**Lung metabolite differences between db/db and wild-type female mice breathing room air (GC-MS)**

db/db mice carry a leptin receptor mutation that makes them hyperphagic, obese and hyperglycaemic. Their lungs were compared with those of age- and sex-matched lean C57BL/6J mice, all of which had been held three hours in a chamber with room air and sampled a day later. Lungs were flushed of blood before freezing.

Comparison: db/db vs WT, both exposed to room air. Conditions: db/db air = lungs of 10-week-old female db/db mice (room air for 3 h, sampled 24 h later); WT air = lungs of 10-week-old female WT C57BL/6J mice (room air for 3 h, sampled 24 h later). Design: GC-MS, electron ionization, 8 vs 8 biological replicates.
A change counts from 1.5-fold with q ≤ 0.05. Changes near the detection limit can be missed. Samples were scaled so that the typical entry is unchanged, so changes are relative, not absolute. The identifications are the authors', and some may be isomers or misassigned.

Of 107 compounds tested, 11 were higher and 8 lower in “db/db air” than in “WT air”.

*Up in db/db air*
Glucose: 2.5×; Gulonolactone: 2.1×; Fructose: 2×; Sorbitol: 1.9×; Mannitol: 1.8×; cis-Vaccenic acid: 1.7×; 7-Ketocholesterol: 1.6×; Oleic acid: 1.6×.
Dihydrocholesterol: 1.6×; MG 18:1: 1.5×; GABA: 1.5×.

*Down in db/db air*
1,5-Anhydroglucitol: 4.9×; Glucaric acid: 3.3×; 2-Aminoadipic acid: 2.2×; scyllo-Inositol: 2.2×; alpha-Tocopherol: 1.9×; Ribose 5-phosphate: 1.8×; Aspartic acid: 1.8×; Glutamic acid: 1.6×.

Glucose, fructose, sorbitol and mannitol are higher, while 1,5-anhydroglucitol is almost five-fold lower, a classic sign of sustained hyperglycaemia. Higher oleic and cis-vaccenic acids may reflect the mice's systemic lipid excess or traces of adipose tissue around the lung, and are not necessarily lung-intrinsic.